**thrS (Threonine--tRNA ligase) in Methanococcus maripaludis**

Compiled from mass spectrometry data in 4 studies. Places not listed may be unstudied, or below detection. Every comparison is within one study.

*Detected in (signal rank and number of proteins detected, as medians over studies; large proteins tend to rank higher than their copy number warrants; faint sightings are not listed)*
- cultured cells [#190 of 710 (4 studies, 77 to 270)]
- cultured cells (Methanococcus maripaludis with Desulfovibrio vulgaris) [#700 of 3000 (1 study)]

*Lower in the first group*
- syntrophic coculture of Methanococcus maripaludis and Desulfovibrio vulgaris | HR2 coculture sample 1000 vs ancestral coculture | 2-fold (n=5)